Nol3 CARD domain-containing protein in Cavia porcellus

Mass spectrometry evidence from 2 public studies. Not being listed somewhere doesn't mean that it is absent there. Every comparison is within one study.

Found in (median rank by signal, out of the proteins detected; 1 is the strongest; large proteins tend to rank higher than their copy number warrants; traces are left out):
- retina  #3900 of 6600 (1 study)
- sclera  #3700 of 6100 (1 study)

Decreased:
- aortic constriction plus isoproterenol heart failure vs sham control — left ventricle free wall of guinea pig hearts — 1.3× (n=4)